## Mus musculus Gstcd – Glutathione S-transferase C-terminal domain-containing protein

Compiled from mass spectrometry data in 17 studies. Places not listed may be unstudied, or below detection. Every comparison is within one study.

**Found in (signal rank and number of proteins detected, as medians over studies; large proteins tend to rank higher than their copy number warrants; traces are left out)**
- Hepa 1-6 cells  #2400 of 6100 (2 studies, 1100 to 3800)
- MH22a cells  #2500 of 6300 (1 study)
- activated CD4+ T cells  #2700 of 4800 (1 study)
- embryo head  #4000 of 7400 (1 study)
- kidney  #4300 of 6600 (1 study)
- B cells  #4600 of 7500 (1 study)
- embryonic fibroblasts  #5000 of 7700 (1 study)
- CD8+ T cells  #5100 of 7700 (1 study)
- blood progenitor cells  #5400 of 8300 (1 study)
- spinal cord stem cell cultures  #5300 of 7700 (1 study)

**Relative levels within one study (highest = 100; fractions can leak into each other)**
- fractions of neural stem cells: cytosol 100, whole 46

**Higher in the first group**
- activated vs naive, in primary B cells from mouse lymph nodes: 9.1x (n=3)
- anti-CD40 + IL-4 (40 h) vs naive, in B cells purified from lymph nodes of adult C57BL/6 mice: 3.6x (n=3)
- anti-IgM (40 h) vs naive, in B cells purified from lymph nodes of adult C57BL/6 mice: 2.6x (n=3)
- anti-IgM + anti-CD40 (40 h) vs naive, in B cells purified from lymph nodes of adult C57BL/6 mice: 4.1x (n=3)
- anti-IgM + anti-CD40 + IL-4 (40 h) vs naive, in B cells purified from lymph nodes of adult C57BL/6 mice: 3.9x (n=3)
- anti-IgM + IL-4 (40 h) vs naive, in B cells purified from lymph nodes of adult C57BL/6 mice: 3.7x (n=3)
- CD3/CD28 stimulation for 48 h vs not stimulated, Foxk1 knockout, in CD8+ T cells from wild-type mice: 2.3x (n=4)

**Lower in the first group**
- CYLD-deficient vs wild-type, day 3 of reprogramming, in mouse embryonic fibroblasts and early iPSC colonies during reprogramming with Yamanaka factors: 3.5x (n=3)
- CYLD-deficient vs wild-type, day 4 of reprogramming, in mouse embryonic fibroblasts and early iPSC colonies during reprogramming with Yamanaka factors: 1.9x (n=3)
- 6-AN/Cys@ZIF-8 (24 h) vs untreated, in mouse Hepa1-6 hepatoma cells: 1.9x (n=4)
- 450 mOsm/l medium vs 350 mOsm/l control, both at 37 °C, in quiescent primary lung fibroblasts from mice, grown to confluence in culture: 1.3x (n=2)
- Ndufs4 knockout vs non-targeting control, in allograft tumors of mouse melanoma cells grown in C57BL/6 mice: 1.7x (n=4)